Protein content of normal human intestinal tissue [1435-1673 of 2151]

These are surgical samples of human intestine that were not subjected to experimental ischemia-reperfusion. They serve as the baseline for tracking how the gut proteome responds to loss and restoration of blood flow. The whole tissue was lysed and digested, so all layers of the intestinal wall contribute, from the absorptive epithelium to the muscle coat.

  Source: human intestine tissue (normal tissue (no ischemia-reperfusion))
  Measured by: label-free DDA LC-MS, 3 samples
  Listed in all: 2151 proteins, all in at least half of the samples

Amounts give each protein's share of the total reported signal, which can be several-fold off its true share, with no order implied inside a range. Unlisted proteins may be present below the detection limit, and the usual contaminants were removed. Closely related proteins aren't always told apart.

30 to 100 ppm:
Gene name	Protein name
AARS1	Alanine--tRNA ligase, cytoplasmic
ABAT	4-aminobutyrate aminotransferase, mitochondrial
ABCF1	ATP-binding cassette sub-family F member 1
ACP2	Lysosomal acid phosphatase
ACY3	N-acyl-aromatic-L-amino acid amidohydrolase (carboxylate-forming)
ADAM10	Disintegrin and metalloproteinase domain-containing protein 10
ADGRE5	Adhesion G protein-coupled receptor E5
ADGRG7	Adhesion G-protein coupled receptor G7
ADRM1	Proteasomal ubiquitin receptor ADRM1
AP1B1	AP-1 complex subunit beta-1
AP2M1	AP-2 complex subunit mu
APOF	Apolipoprotein F
ARF5	ADP-ribosylation factor 5
ARHGAP17	Rho GTPase-activating protein 17
ARHGEF5	Rho guanine nucleotide exchange factor 5
ASL	Argininosuccinate lyase
ASS1	Argininosuccinate synthase
ATIC	Bifunctional purine biosynthesis protein ATIC
ATP2A2	Sarcoplasmic/endoplasmic reticulum calcium ATPase 2
ATP6V1F	V-type proton ATPase subunit F
BAK1	Bcl-2 homologous antagonist/killer
BCAM	Basal cell adhesion molecule
BCL2L13	Bcl-2-like protein 13
BET1L	BET1-like protein
BST1	ADP-ribosyl cyclase/cyclic ADP-ribose hydrolase 2
C2	Complement C2
C4BPA	C4b-binding protein alpha chain
C6orf132	Uncharacterized protein C6orf132
C7	Complement component C7
CAB39	Calcium-binding protein 39
CADM1	Cell adhesion molecule 1
CALML4	Calmodulin-like protein 4
CAND1	Cullin-associated NEDD8-dissociated protein 1
CARMIL1	F-actin-uncapping protein LRRC16A
CARTPT	Cocaine- and amphetamine-regulated transcript protein
CASP1	Caspase-1
CASP7	Caspase-7
CCDC124	Coiled-coil domain-containing protein 124
CCDC9	Coiled-coil domain-containing protein 9
CD38	ADP-ribosyl cyclase/cyclic ADP-ribose hydrolase 1
CD55	Complement decay-accelerating factor
CD5L	CD5 antigen-like
CDC42EP4	Cdc42 effector protein 4
CDH13	Cadherin-13
CFL2	Cofilin-2
CHMP4C	Charged multivesicular body protein 4c
CHP1	Calcineurin B homologous protein 1
CLEC3B	Tetranectin
CLIP1	CAP-Gly domain-containing linker protein 1
COA4	Cytochrome c oxidase assembly factor 4 homolog, mitochondrial
COA5	Cytochrome c oxidase assembly factor 5
COL14A1	Collagen alpha-1(XIV) chain
COL4A2	Collagen alpha-2(IV) chain
COPA	Coatomer subunit alpha
CPB1	Carboxypeptidase B
CPT1A	Carnitine O-palmitoyltransferase 1, liver isoform
CPVL	Probable serine carboxypeptidase CPVL
CRYBG1	Beta/gamma crystallin domain-containing protein 1
CTSA	Lysosomal protective protein
CTSC	Dipeptidyl peptidase 1
CXADR	Coxsackievirus and adenovirus receptor
CYFIP1	Cytoplasmic FMR1-interacting protein 1
CYP3A4/CYP3A7	Cytochrome P450 3A4
CYRIB	CYFIP-related Rac1 interactor B
DCTN1	Dynactin subunit 1
DCTPP1	dCTP pyrophosphatase 1
DDX3X	ATP-dependent RNA helicase DDX3X
DHRS7	Dehydrogenase/reductase SDR family member 7
DHX9	ATP-dependent RNA helicase A
DNAJA1	DnaJ homolog subfamily A member 1
DPP3	Dipeptidyl peptidase 3
EHD1	EH domain-containing protein 1
EIF2S1	Eukaryotic translation initiation factor 2 subunit 1
EIF2S3/EIF2S3B	Eukaryotic translation initiation factor 2 subunit 3
EIF5	Eukaryotic translation initiation factor 5
ENO2	Gamma-enolase
EPRS1	Bifunctional glutamate/proline--tRNA ligase
EPS8	Epidermal growth factor receptor kinase substrate 8
ERLIN2	Erlin-2
ERO1A	ERO1-like protein alpha
EVL	Ena/VASP-like protein
FARSB	Phenylalanine--tRNA ligase beta subunit
FAS	Tumor necrosis factor receptor superfamily member 6
FKBP4	Peptidyl-prolyl cis-trans isomerase FKBP4
G3BP2	Ras GTPase-activating protein-binding protein 2
GADD45GIP1	Large ribosomal subunit protein mL64
GAK	Cyclin-G-associated kinase
GALE	UDP-glucose 4-epimerase
GARS1	Glycine--tRNA ligase
GDI1	Rab GDP dissociation inhibitor alpha
GGCT	Gamma-glutamylcyclotransferase
GK/GK3	Glycerol kinase
GLG1	Golgi apparatus protein 1
GLRX5	Glutaredoxin-related protein 5, mitochondrial
GMPR2	GMP reductase 2
GNG7	Guanine nucleotide-binding protein G(I)/G(S)/G(O) subunit gamma-7
GORASP2	Golgi reassembly-stacking protein 2
GPD1L	Glycerol-3-phosphate dehydrogenase 1-like protein
GPRIN3	G protein-regulated inducer of neurite outgrowth 3
GRB2	Growth factor receptor-bound protein 2
GRIPAP1	GRIP1-associated protein 1
GRPEL1	GrpE protein homolog 1, mitochondrial
GUSB	Beta-glucuronidase
HARS1	Histidine--tRNA ligase, cytoplasmic
HCFC1	Host cell factor 1
HDHD3	Haloacid dehalogenase-like hydrolase domain-containing protein 3
HIBCH	3-hydroxyisobutyryl-CoA hydrolase, mitochondrial
HLA-DMA	HLA class II histocompatibility antigen, DM alpha chain
HNRNPH2	Heterogeneous nuclear ribonucleoprotein H2
HOPX	Homeodomain-only protein
HPCAL1/HPCA	Hippocalcin-like protein 1
HSD17B10	3-hydroxyacyl-CoA dehydrogenase type-2
HSD17B4	Peroxisomal multifunctional enzyme type 2
HSPH1	Heat shock protein 105 kDa
IAH1	Isoamyl acetate-hydrolyzing esterase 1 homolog
IGKV4-1	Immunoglobulin kappa variable 4-1
IGLV3-21	Immunoglobulin lambda variable 3-21
IKBKG	NF-kappa-B essential modulator
IL16	Pro-interleukin-16
ILF3	Interleukin enhancer-binding factor 3
INIP	SOSS complex subunit C
IRF2BP2	Interferon regulatory factor 2-binding protein 2
ITGA2	Integrin alpha-2
ITGA5	Integrin alpha-5
LYPLA2	Acyl-protein thioesterase 2
MBD2	Methyl-CpG-binding domain protein 2
MBNL1/MBNL2	Muscleblind-like protein 1
ME2	NAD-dependent malic enzyme, mitochondrial
MFAP1	Microfibrillar-associated protein 1
MGST3	Glutathione S-transferase 3, mitochondrial
MIA3	Transport and Golgi organization protein 1 homolog
MINK1	Misshapen-like kinase 1
MIX23	Protein MIX23
MOGAT2	2-acylglycerol O-acyltransferase 2
MOGS	Mannosyl-oligosaccharide glucosidase
MPP1	55 kDa erythrocyte membrane protein
MSRB3	Methionine-R-sulfoxide reductase B3
MYO1C	Unconventional myosin-Ic
MYO6	Unconventional myosin-VI
MYO7B	Unconventional myosin-VIIb
NAAA	N-acylethanolamine-hydrolyzing acid amidase
NAMPT	Nicotinamide phosphoribosyltransferase
NAP1L1	Nucleosome assembly protein 1-like 1
NAPA	Alpha-soluble NSF attachment protein
NARS1	Asparagine--tRNA ligase, cytoplasmic
NCAM1	Neural cell adhesion molecule 1
NDUFS1	NADH-ubiquinone oxidoreductase 75 kDa subunit, mitochondrial
NECTIN1	Nectin-1
NHSL3	NHS-like protein 3
NID1	Nidogen-1
NIT2	Omega-amidase NIT2
NONO	Non-POU domain-containing octamer-binding protein
NT5E	5'-nucleotidase
NUP62	Nuclear pore glycoprotein p62
OGDH	2-oxoglutarate dehydrogenase complex component E1
OGFR	Opioid growth factor receptor
OPTN	Optineurin
OTUB1	Ubiquitin thioesterase OTUB1
PAK2	Serine/threonine-protein kinase PAK 2
PALM	Paralemmin-1
PCNA	Proliferating cell nuclear antigen
PDHB	Pyruvate dehydrogenase E1 component subunit beta, mitochondrial
PDLIM4	PDZ and LIM domain protein 4
PECAM1	Platelet endothelial cell adhesion molecule
PEX14	Peroxisomal membrane protein PEX14
PLPBP	Pyridoxal phosphate homeostasis protein
PODXL	Podocalyxin
POSTN	Periostin
PPM1A	Protein phosphatase 1A
PPP1R7	Protein phosphatase 1 regulatory subunit 7
PPP2CA	Serine/threonine-protein phosphatase 2A catalytic subunit alpha isoform
PRPH	Peripherin
PSIP1	PC4 and SFRS1-interacting protein
PSMB10	Proteasome subunit beta type-10
PSMB3	Proteasome subunit beta type-3
PSMC2	26S proteasome regulatory subunit 7
PSMF1	Proteasome inhibitor PI31 subunit
PTGES2	Prostaglandin E synthase 2
PTRHD1	Putative peptidyl-tRNA hydrolase PTRHD1
RAB5B	Ras-related protein Rab-5B
RALB	Ras-related protein Ral-B
RARS1	Arginine--tRNA ligase, cytoplasmic
RBBP4	Histone-binding protein RBBP4
RBM25	RNA-binding protein 25
REG4	Regenerating islet-derived protein 4
RHOG	Rho-related GTP-binding protein RhoG
RNF126	E3 ubiquitin-protein ligase RNF126
RPL11	Large ribosomal subunit protein uL5
RPL32	Large ribosomal subunit protein eL32
RPL9	Large ribosomal subunit protein uL6
RPS13	Small ribosomal subunit protein uS15
RTCB	RNA-splicing ligase RtcB homolog
RUFY1	RUN and FYVE domain-containing protein 1
S100B	Protein S100-B
SAFB2	Scaffold attachment factor B2
SCAF11	Protein SCAF11
SEC61A1/SEC61A2	Protein transport protein Sec61 subunit alpha isoform 1
SELENOF	Selenoprotein F
SELENOM	Selenoprotein M
SEPTIN6	Septin-6
SERPINA6	Corticosteroid-binding globulin
SERPINF1	Pigment epithelium-derived factor
SHTN1	Shootin-1
SLAIN2	SLAIN motif-containing protein 2
SLC15A1	Solute carrier family 15 member 1
SLC16A1	Monocarboxylate transporter 1
SMPDL3B	Acid sphingomyelinase-like phosphodiesterase 3b
SNRPD3	Small nuclear ribonucleoprotein Sm D3
SNX2	Sorting nexin-2
SNX6	Sorting nexin-6
SNX9	Sorting nexin-9
SPAG9	C-Jun-amino-terminal kinase-interacting protein 4
STAU1	Double-stranded RNA-binding protein Staufen homolog 1
STOML2	Stomatin-like protein 2, mitochondrial
STT3A	Dolichyl-diphosphooligosaccharide--protein glycosyltransferase subunit STT3A
SUCLA2	Succinate--CoA ligase [ADP-forming] subunit beta, mitochondrial
SUSD2	Sushi domain-containing protein 2
SYNCRIP	Heterogeneous nuclear ribonucleoprotein Q
TCEAL3/TCEAL5	Transcription elongation factor A protein-like 3
TGFB1I1	Transforming growth factor beta-1-induced transcript 1 protein
TIMM8A	Mitochondrial import inner membrane translocase subunit Tim8 A
TJP1	Tight junction protein 1
TM9SF3	Transmembrane 9 superfamily member 3
TMED7	Transmembrane emp24 domain-containing protein 7
TMED9	Transmembrane emp24 domain-containing protein 9
TMF1	TATA element modulatory factor
TOMM22	Mitochondrial import receptor subunit TOM22 homolog
TP53I3	Quinone oxidoreductase PIG3
TPMT	Thiopurine S-methyltransferase
TPR	Nucleoprotein TPR
TSC22D4	TSC22 domain family protein 4
TTC38	Tetratricopeptide repeat protein 38
VILL	Villin-like protein
VIP	VIP peptides
VPS35	Vacuolar protein sorting-associated protein 35
VPS4B	Vacuolar protein sorting-associated protein 4B
WBP11	WW domain-binding protein 11
ZC3H15	Zinc finger CCCH domain-containing protein 15
ZC3H4	Zinc finger CCCH domain-containing protein 4